Title: RPL18A – Large ribosomal subunit protein eL20 in Homo sapiens (entries 1 to 255 of 1278)

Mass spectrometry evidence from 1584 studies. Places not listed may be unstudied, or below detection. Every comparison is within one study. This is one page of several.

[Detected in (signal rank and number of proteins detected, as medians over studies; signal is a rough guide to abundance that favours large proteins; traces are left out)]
- OV81.2 cells — rank 50 of 7200 (1 study)
- WM989-A6-G3 cells — rank 13 of 280 (1 study)
- 143B cells — rank 69 of 4500 (1 study)
- DAOY cells — rank 84 of 5900 (2 studies, 34 to 140)
- SK-MEL-147 cells — rank 100 of 8000 (1 study)
- MD55A3 cells — rank 110 of 7700 (1 study)
- BLM cells — rank 110 of 7700 (1 study)
- PSN1 cells — rank 120 of 8900 (1 study)
- Huh7 cells (Homo sapiens with MERS coronavirus) — rank 110 of 6900 (1 study)
- NCI-H660 cells — rank 140 of 9500 (1 study)
- MDA-MB-415 cells — rank 93 of 4000 (1 study)
- OV231 cells — rank 120 of 7200 (1 study)
- trophectoderm-like cells — rank 140 of 8600 (1 study)
- pluripotent stem cells — rank 130 of 5600 (1 study)
- MEG-01 cells — rank 150 of 7300 (2 studies, 140 to 160)
- gingival fibroblasts (Homo sapiens with Human alphaherpesvirus 1) — rank 130 of 5200 (1 study)
- SiHa cells (Homo sapiens with Human papillomavirus type 16) — rank 110 of 3900 (1 study)
- cardiac microtissue — rank 100 of 3300 (1 study)
- nasal epithelium ALI culture (Homo sapiens with Severe acute respiratory syndrome coronavirus 2) — rank 120 of 4300 (1 study)
- pelvis bone marrow — rank 140 of 5500 (1 study)
- K029A cells — rank 150 of 6600 (1 study)
- limbal epithelial stem cells — rank 120 of 4100 (1 study)
- nasal epithelium ALI culture — rank 130 of 4300 (1 study)
- rectal cancer — rank 120 of 4000 (1 study)
- A549-ACE2 cells (Homo sapiens with Severe acute respiratory syndrome-related coronavirus) — rank 150 of 5700 (1 study)
- SCC-25 cells — rank 110 of 3300 (1 study)
- TIG-3 cells — rank 170 of 6700 (1 study)
- BE(2)-C cells — rank 150 of 5400 (2 studies, 97 to 210)
- SNU-423 cells — rank 170 of 6600 (1 study)
- exocrine pancreas — rank 160 of 5800 (2 studies, 100 to 220)
- imBMEP-A cells — rank 130 of 3500 (1 study)
- lymphoma cell lines — rank 210 of 9100 (1 study)
- ES-2 cells — rank 150 of 4800 (1 study)
- jejunal enteroids — rank 180 of 6700 (1 study)
- hematopoietic stem cells — rank 130 of 3500 (1 study)
- HPNE cells — rank 160 of 4900 (1 study)
- blastocyst — rank 180 of 5800 (1 study)
- H9 embryonic stem cells — rank 160 of 4600 (1 study)
- iPSC-derived cardiac cells — rank 200 of 6800 (1 study)
- PEO1 cells — rank 200 of 6300 (1 study)
- AGS cells — rank 180 of 5300 (3 studies, 160 to 240)
- JeKo-1 cells — rank 180 of 5500 (1 study)
- neuroepithelial stem cells — rank 140 of 3200 (1 study)
- NIH:OVCAR-3 cells — rank 180 of 4900 (1 study)
- HSC-6 cells — rank 140 of 3200 (1 study)
- glioma stem cells — rank 210 of 7000 (3 studies, 120 to 300)
- tumor pericytes — rank 190 of 5600 (1 study)
- LPS141 cells — rank 210 of 6600 (1 study)
- SCC61 cells — rank 150 of 3300 (1 study)
- pancreatic islets — rank 180 of 4700 (3 studies, 160 to 470)
- LS174T cells — rank 180 of 4700 (2 studies, 48 to 320)
- Hep3B2.1-7 cells — rank 220 of 6600 (1 study)
- RD cells — rank 240 of 7700 (2 studies, 230 to 250)
- SK-MEL-2 cells — rank 220 of 6600 (1 study)
- differentiated neural progenitor cells — rank 210 of 5900 (1 study)
- fibroblasts (Homo sapiens with Human betaherpesvirus 5) — rank 230 of 6900 (1 study)
- JHOC-5 cells — rank 230 of 6900 (2 studies, 220 to 240)
- Merkel cell carcinoma xenograft tumor (Homo sapiens with Mus musculus) — rank 290 of 11000 (1 study)
- SK-N-BE(2)-C cells — rank 190 of 4700 (1 study)
- iPSC-derived midbrain progenitor cells — rank 230 of 6700 (1 study)
- IGROV1 cells — rank 200 of 5200 (1 study)
- SD-1 cells — rank 220 of 5700 (1 study)
- NCI-H2030 cells — rank 220 of 5600 (2 studies, 190 to 240)
- SK-MEL-239 cells — rank 200 of 4700 (1 study)
- WM-266-4 cells — rank 140 of 2500 (1 study)
- H1299 cells — rank 250 of 7300 (3 studies, 230 to 800)
- U251 cells — rank 220 of 5400 (3 studies, 140 to 510)
- bone marrow-derived mesenchymal stromal cells — rank 76 of 650 (1 study)
- SNU-C5 cells (Homo sapiens with Escherichia coli) — rank 280 of 9100 (1 study)
- choroid plexus organoids — rank 240 of 6300 (1 study)
- HT-29 cells — rank 250 of 7100 (6 studies, 71 to 1200)
- kidney endothelial cells — rank 280 of 8500 (1 study)
- HMy2.C1R cells — rank 270 of 7700 (1 study)
- hESC-derived organoids — rank 260 of 7200 (1 study)
- iPSC-derived endothelial cells — rank 260 of 6700 (1 study)
- Huh7 xenograft tumor (Homo sapiens with Mus musculus) — rank 210 of 4400 (1 study)
- low-grade serous ovarian carcinoma cell lines — rank 230 of 5500 (1 study)
- microglia — rank 270 of 7200 (1 study)
- HEK293 Flp-In cells — rank 290 of 8400 (1 study)
- Flp-In T-REx 293 cells — rank 290 of 8300 (1 study)
- OKF6/TERT1 cells — rank 210 of 4100 (1 study)
- NCI-H23 cells — rank 240 of 5400 (2 studies, 200 to 270)
- double-positive cells — rank 240 of 5800 (1 study)
- induced pluripotent stem cells — rank 270 of 7000 (20 studies, middle half 210 to 450)
- H441 cells — rank 280 of 7600 (3 studies, 280 to 500)
- cytotrophoblast progenitor cells — rank 180 of 2900 (1 study)
- blood outgrowth endothelial cells — rank 300 of 8300 (1 study)
- HMEC-1 cells — rank 190 of 3300 (1 study)
- CD34+ hematopoietic stem/progenitor cells — rank 270 of 7000 (1 study)
- neurons — rank 250 of 5800 (1 study)
- BEAS-2B cells — rank 240 of 5100 (2 studies, 210 to 260)
- HAP1 cells — rank 280 of 7000 (12 studies, middle half 160 to 420)
- gastric cancer cell lines — rank 290 of 7500 (1 study)
- BJ-5ta cells — rank 260 of 6400 (1 study)
- NCI-H1975 cells — rank 250 of 5500 (2 studies, 130 to 360)
- RCC4 cells — rank 270 of 6300 (1 study)
- SK-HEP-1 cells — rank 200 of 3600 (1 study)
- differentiated neurons — rank 190 of 3200 (1 study)
- HaCaT cells (Homo sapiens with Human alphaherpesvirus 1) — rank 260 of 5800 (1 study)
- LP-1 cells — rank 300 of 8100 (1 study)
- liver sinusoidal endothelial cells — rank 280 of 6800 (1 study)
- LS180 cells — rank 350 of 11000 (1 study)
- RPE1 cells — rank 180 of 3000 (6 studies, 87 to 540)
- OPM-2 cells — rank 300 of 8100 (1 study)
- vertebra bone marrow — rank 250 of 5400 (1 study)
- bronchial epithelial cells — rank 210 of 3700 (3 studies, 130 to 460)
- IMR-90 cells — rank 300 of 7500 (1 study)
- EOL-1 cells — rank 260 of 5900 (1 study)
- SNU-C5 cells — rank 310 of 8000 (1 study)
- metastatic pancreatic ductal adenocarcinoma tumor — rank 290 of 7000 (1 study)
- articular chondrocytes — rank 220 of 4000 (2 studies, 200 to 240)
- EGI-1 cells — rank 260 of 5800 (1 study)
- LS1034 cells — rank 310 of 7900 (1 study)
- mobilized peripheral blood CD34+ cells — rank 320 of 8300 (1 study)
- brain endothelial cells — rank 320 of 8500 (1 study)
- hepatic stellate cells — rank 280 of 6400 (1 study)
- MIA PaCa-2 cells — rank 250 of 5100 (13 studies, middle half 200 to 340)
- telencephalic organoids — rank 270 of 5900 (1 study)
- cholangiocytes — rank 310 of 7500 (1 study)
- MelJuSo cells — rank 250 of 5000 (2 studies, 120 to 380)
- urothelial cells — rank 310 of 7500 (1 study)
- SK-N-SH cells (Homo sapiens with West Nile virus) — rank 200 of 3200 (1 study)
- lung endothelial cells — rank 330 of 8500 (1 study)
- SK-N-BE(2) cells — rank 290 of 6600 (2 studies, 260 to 330)
- fibroblasts (Homo sapiens with human cytomegalovirus) — rank 290 of 6600 (1 study)
- THP-1 cells (Homo sapiens with Semliki Forest virus) — rank 260 of 4900 (1 study)
- naive T cells — rank 270 of 5400 (1 study)
- pericytes — rank 300 of 6500 (1 study)
- K562 cells — rank 280 of 5900 (24 studies, middle half 210 to 610)
- H1792 cells — rank 200 of 2900 (1 study)
- iPSC-derived neurons — rank 300 of 6800 (6 studies, 200 to 420)
- MUTZ-3 cells — rank 240 of 4200 (1 study)
- MV4-11 cells — rank 290 of 6300 (6 studies, 120 to 460)
- LGG275 astrocytoma cells — rank 270 of 5300 (1 study)
- colon cancer cells — rank 290 of 6100 (1 study)
- CD4+ CAR-T cells — rank 270 of 5100 (1 study)
- Flp-In 293 cells — rank 330 of 7700 (1 study)
- diffuse intrinsic pontine glioma cells — rank 190 of 2600 (1 study)
- KM12 cells — rank 280 of 5500 (2 studies, 24 to 530)
- HEK293A cells — rank 250 of 4400 (1 study)
- adipose-derived stem cells — rank 210 of 3100 (1 study)
- neural progenitor cells — rank 310 of 6500 (4 studies, 170 to 630)
- PL-21 cells — rank 290 of 5700 (1 study)
- medulloblastoma tumor — rank 350 of 8300 (1 study)
- A549 cells (Homo sapiens with Influenza A virus) — rank 320 of 7100 (4 studies, 100 to 400)
- MOLT-16 cells — rank 220 of 3400 (1 study)
- cultured cancer cells — rank 350 of 8300 (1 study)
- OVSAHO cells — rank 270 of 5000 (1 study)
- JSQ-3 cells — rank 220 of 3300 (1 study)
- A549 cells (Homo sapiens with Human adenovirus C serotype 5) — rank 290 of 5600 (1 study)
- SK-N-SH cells (Homo sapiens with Japanese encephalitis virus) — rank 220 of 3200 (1 study)
- renal proximal tubular epithelial cells (Homo sapiens with BK polyomavirus) — rank 340 of 7500 (1 study)
- leukemic stem/progenitor cells — rank 340 of 7800 (1 study)
- liver endothelial cells — rank 360 of 8400 (1 study)
- PC-3 and PC-3M cells — rank 200 of 2600 (1 study)
- HD-MB03 cells — rank 260 of 4300 (2 studies, 240 to 270)
- A375R cells — rank 300 of 5600 (1 study)
- renal proximal tubular epithelial cells — rank 340 of 7500 (1 study)
- MOLM-13 cells — rank 270 of 4800 (4 studies, 64 to 1600)
- ovarian tumor — rank 340 of 7300 (3 studies, 340 to 980)
- N/TERT keratinocytes — rank 270 of 4700 (1 study)
- Huh7 cells (Homo sapiens with Zika virus) — rank 170 of 1800 (1 study)
- urothelial cells (Homo sapiens with BK polyomavirus) — rank 340 of 7500 (1 study)
- A375 cells — rank 300 of 5500 (15 studies, middle half 210 to 490)
- Ewing sarcoma cells — rank 340 of 7300 (1 study)
- aortic endothelial cells — rank 310 of 6100 (2 studies, 170 to 460)
- NT2-D1 cells — rank 280 of 4800 (1 study)
- Huh7 cells — rank 320 of 6500 (14 studies, middle half 200 to 410)
- germinal vesicle oocytes — rank 310 of 6000 (1 study)
- HT-1080 cells — rank 290 of 5000 (5 studies, 160 to 560)
- HEK293T cells — rank 300 of 5300 (46 studies, middle half 190 to 640)
- PLB-985 cells — rank 310 of 5900 (1 study)
- ML-2 cells — rank 310 of 5800 (1 study)
- Panc 10.05 cells — rank 300 of 5500 (1 study)
- embryonic stem cells — rank 340 of 7100 (6 studies, 140 to 760)
- THP-1 macrophages (Homo sapiens with Vaccinia virus) — rank 350 of 7200 (1 study)
- pancreatic neuroendocrine neoplasm — rank 340 of 7000 (1 study)
- 1BR3-hTERT cells — rank 350 of 7400 (1 study)
- HEL92.1.7 cells — rank 310 of 5800 (1 study)
- KG-1a cells — rank 320 of 6000 (1 study)
- intermediate monocytes — rank 260 of 4100 (1 study)
- SK-N-SH cells — rank 240 of 3300 (1 study)
- Ishikawa cells — rank 300 of 5400 (2 studies, 190 to 420)
- UT-7 cells — rank 320 of 5900 (1 study)
- HL-60 cells — rank 280 of 4600 (6 studies, 98 to 1000)
- D283 Med cells — rank 410 of 9600 (1 study)
- RS4;11 cells — rank 320 of 5800 (1 study)
- HEK293 cells — rank 310 of 5500 (51 studies, middle half 220 to 440)
- CHLA-266 cells — rank 220 of 2700 (1 study)
- iPSC-derived astrocytes (Homo sapiens with JC polyomavirus) — rank 360 of 7600 (1 study)
- SIG-M5 cells — rank 320 of 5800 (1 study)
- OECM-1 cells — rank 340 of 6700 (1 study)
- H460 cells — rank 290 of 4800 (2 studies, 130 to 460)
- CuFi-5 cells — rank 260 of 3700 (1 study)
- low-grade serous ovarian cancer cells — rank 250 of 3400 (1 study)
- SK-MEL-28 cells — rank 360 of 7000 (2 studies, 200 to 520)
- 2102Ep cells — rank 250 of 3200 (1 study)
- PL45 cells — rank 220 of 2500 (1 study)
- amniotic fluid cells — rank 230 of 2700 (1 study)
- bone marrow reticulocytes — rank 180 of 1700 (1 study)
- monocytes (Homo sapiens with Zika virus) — rank 230 of 2800 (1 study)
- HFFF2 cells (Homo sapiens with Human betaherpesvirus 5) — rank 360 of 6800 (1 study)
- U1 cells (Homo sapiens with Human immunodeficiency virus 1) — rank 350 of 6400 (1 study)
- SK-N-BE(2) cells (Homo sapiens with Human alphaherpesvirus 3) — rank 330 of 5600 (1 study)
- Ramos cells — rank 300 of 4500 (5 studies, 220 to 640)
- luminal progenitor cells — rank 340 of 5800 (1 study)
- SKOV3-IP1 cells — rank 350 of 6300 (1 study)
- mesenchymal stem cells — rank 310 of 4800 (4 studies, 120 to 540)
- bone marrow mesenchymal stem cells — rank 280 of 4000 (3 studies, 220 to 710)
- Mono-Mac-6 cells — rank 350 of 6000 (1 study)
- skin tumor — rank 360 of 6500 (1 study)
- lung microvascular endothelial cells — rank 310 of 4600 (1 study)
- OCI cells — rank 240 of 2900 (1 study)
- OCI-AML2 cells — rank 330 of 5200 (2 studies, 280 to 380)
- Jurkat cells — rank 320 of 5000 (20 studies, middle half 210 to 480)
- KG-1 cells — rank 360 of 6000 (1 study)
- meibomian gland carcinoma cells — rank 280 of 3800 (1 study)
- SW48 cells — rank 270 of 3400 (1 study)
- CD4+CCR6+ T cells — rank 330 of 5000 (1 study)
- A431/CCKBR cells — rank 280 of 3500 (1 study)
- OCI-AML5 cells — rank 360 of 5900 (1 study)
- dermal fibroblasts — rank 340 of 5300 (10 studies, middle half 210 to 660)
- KGN cells — rank 300 of 4100 (3 studies, 290 to 510)
- OCI-AML3 cells — rank 310 of 4300 (3 studies, 170 to 420)
- A673 cells — rank 360 of 5900 (2 studies, 340 to 390)
- CaOV3 cells — rank 340 of 5000 (1 study)
- cultured adipocytes — rank 370 of 6000 (1 study)
- KURAMOCHI cells — rank 340 of 5100 (1 study)
- esophageal epithelium — rank 240 of 2500 (1 study)
- Panc-1 cells — rank 350 of 5300 (9 studies, middle half 270 to 390)
- OVCAR-3 cells — rank 410 of 7300 (3 studies, 130 to 590)
- ACHN cells — rank 280 of 3400 (1 study)
- A2780 cells — rank 380 of 6100 (4 studies, 190 to 710)
- A431 cells — rank 380 of 6200 (4 studies, 110 to 900)
- ME-1 cells — rank 370 of 5800 (1 study)
- 293T cells — rank 360 of 5400 (2 studies, 200 to 510)
- triple-negative breast cancer cells — rank 230 of 2300 (1 study)
- enteroids — rank 390 of 6300 (1 study)
- T-REx-293 cells — rank 410 of 7100 (2 studies, 340 to 480)
- DU145 cells — rank 380 of 6200 (2 studies, 230 to 540)
- iPSC-derived myoblasts — rank 370 of 5700 (1 study)
- SEM cells — rank 440 of 8100 (1 study)
- C3A cells — rank 290 of 3400 (1 study)
- MM.1S cells — rank 370 of 5600 (8 studies, middle half 330 to 400)
- SKM-1 cells — rank 380 of 6000 (1 study)
- brain organoids (Homo sapiens with Oropouche virus) — rank 360 of 5200 (1 study)
- MM6 cells — rank 380 of 5900 (1 study)
- Huh7 cells (Homo sapiens with Dengue virus) — rank 210 of 1800 (1 study)
- KMS-34 cells — rank 340 of 4700 (1 study)
- SW620 cells — rank 350 of 5000 (6 studies, 240 to 820)
- AMO-1 cells — rank 310 of 3900 (2 studies, 130 to 500)
- melanoma — rank 430 of 7300 (3 studies, 240 to 960)
- SaOS-2 cells — rank 420 of 7000 (1 study)
- SW1990 cells — rank 420 of 7000 (1 study)
- frontal lobe — rank 270 of 3000 (1 study)